PDPR Rhodanese domain-containing protein in Felis catus

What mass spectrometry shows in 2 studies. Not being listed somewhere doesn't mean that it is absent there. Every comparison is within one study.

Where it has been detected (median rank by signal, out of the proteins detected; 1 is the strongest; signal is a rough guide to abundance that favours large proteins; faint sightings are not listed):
- oocytes  rank 1000 of 3200 (1 study)
- renal cortex  rank 1200 of 2600 (1 study)
- renal medulla  rank 1400 of 2400 (1 study)